# Effect of Akkermansia muciniphila within a synthetic human microbiota on gut metabolites of healthy mice, positive ion mode

Germ-free C57BL/6 mice were colonized either with a 14-member synthetic human gut community or with the same community lacking Akkermansia muciniphila, a bacterium that degrades intestinal mucin. Neither group was immunized for experimental autoimmune encephalomyelitis. Gut metabolites were compared by liquid chromatography–mass spectrometry in positive ion mode.

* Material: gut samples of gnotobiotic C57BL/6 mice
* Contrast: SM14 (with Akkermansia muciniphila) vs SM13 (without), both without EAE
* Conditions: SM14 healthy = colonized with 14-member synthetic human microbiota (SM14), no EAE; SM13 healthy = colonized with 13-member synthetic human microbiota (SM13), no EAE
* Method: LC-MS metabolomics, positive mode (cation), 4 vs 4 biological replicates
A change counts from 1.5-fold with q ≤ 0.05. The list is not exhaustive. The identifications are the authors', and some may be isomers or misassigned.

Of 104 compounds tested, 2 were higher and 1 lower in “SM14 healthy” than in “SM13 healthy”.

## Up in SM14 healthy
* 3-Methylguanine  3.1x, 4/4 agree
* GABA  2.1x, 4/4 agree

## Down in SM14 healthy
* Anserine  2x, 4/4 agree

Of 104 metabolites tested, three passed the test. With Akkermansia present, 3-methylguanine and GABA were higher and the dipeptide anserine was lower.